Pseudomonas aeruginosa 3-hydroxybutyrate dehydrogenase (bdhA)

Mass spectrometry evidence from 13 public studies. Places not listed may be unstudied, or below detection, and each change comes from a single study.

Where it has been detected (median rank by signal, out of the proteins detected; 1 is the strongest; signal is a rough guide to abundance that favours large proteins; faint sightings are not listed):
  pellicle biofilm | #740 of 1800 (1 study)
  cultured cells | #1300 of 3000 (11 studies, middle half 410 to 1400)
  cultured cells (Pseudomonas aeruginosa with Pseudomonas phage WCHPA-P1) | #1400 of 3400 (1 study)
  cultured cells (Pseudomonas aeruginosa with Pseudomonas phage phiKZ) | #1300 of 3000 (2 studies, 950 to 1600)

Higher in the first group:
  hydrogen peroxide (2 h) vs untreated 2 h control [Pseudomonas aeruginosa clinical isolate LESB58 grown in cation-adjusted Mueller-Hinton broth]: 2.9-fold (n=4)

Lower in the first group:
  oxaborole-resistant mutant 10 vs wild type [Pseudomonas aeruginosa cultured in LB medium to early stationary phase]: 2.2-fold (n=4)
  oxaborole-resistant mutant 11 vs wild type [Pseudomonas aeruginosa cultured in LB medium to early stationary phase]: 2.5-fold (n=4)
  nutrient-replete growth vs 48 h nitrogen starvation [Pseudomonas aeruginosa UCBPP-PA14 cells in MOPS minimal medium]: 6.7-fold (n=4)